CIAPIN1 (Anamorsin), Bos taurus

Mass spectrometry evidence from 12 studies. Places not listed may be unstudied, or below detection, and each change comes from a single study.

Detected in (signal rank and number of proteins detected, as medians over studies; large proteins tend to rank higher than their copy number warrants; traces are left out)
MDBK cells	rank 810 of 3100 (1 study)
MDBK cells (Bos taurus with Caprine alphaherpesvirus 1)	rank 900 of 3100 (1 study)
myoblasts	rank 1200 of 4800 (1 study)
testis	rank 1200 of 4400 (1 study)
vitreous humor	rank 660 of 1200 (1 study)
granulosa cells	rank 1300 of 4100 (1 study)
corpus luteum	rank 940 of 1700 (1 study)
cumulus cells	rank 1100 of 2100 (1 study)
sperm	rank 1200 of 2500 (1 study)
kidney	rank 1800 of 5200 (1 study)
anterior pituitary	rank 1700 of 3800 (1 study)
rumen epithelium	rank 1800 of 3000 (1 study)
arcuate nucleus	rank 2200 of 4300 (1 study)

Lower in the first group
primary bovine myoblast lines derived from skeletal muscle and expanded in culture; conventional differentiation medium vs undifferentiated myoblasts in myoblast medium: 1.7x (n=2)